Liver bile acids in young adult (day 56) versus one-week-old C57BL/6 mice

Whole livers from eight-week-old C57BL/6J mice were compared with those of one-week-old suckling pups. The mice were raised under specific pathogen-free conditions and weaned at day 21. Bile acids were quantified by targeted LC-MS/MS. The study asked how bile acids relate to the maturation of the intestinal microbiota.

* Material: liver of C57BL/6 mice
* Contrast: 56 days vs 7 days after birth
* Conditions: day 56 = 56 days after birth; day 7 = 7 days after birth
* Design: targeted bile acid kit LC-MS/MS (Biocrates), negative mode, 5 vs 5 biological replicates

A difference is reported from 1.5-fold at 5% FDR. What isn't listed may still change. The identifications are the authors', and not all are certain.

Of 16 compounds compared, 4 were higher and 4 lower in “day 56” than in “day 7”.

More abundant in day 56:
metabolite,fold_change,same_direction_in,q
Taurodeoxycholic acid,50×,5/5,2e-05
omega-Muricholic acid,15×,5/5,0.007
Ursodeoxycholic acid,10×,5/5,0.006
Hyodeoxycholic acid,2.9×,5/5,0.005

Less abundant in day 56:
name,fold_change,same_direction_in,q
Taurocholic acid,5×,5/5,0.009
Tauromuricholic acid,3.2×,5/5,0.006
beta-Muricholic acid,2.7×,5/5,0.01
Glycochenodeoxycholic acid,2.7×,5/5,0.005

Secondary bile acids that require gut bacteria are higher in adults, notably taurodeoxycholic, omega-muricholic and hyodeoxycholic acid. Abundant primary species such as taurocholic, tauromuricholic and beta-muricholic acid are lower. Together this shows the shift of the pool from primary toward secondary bile acids as the microbiota matures.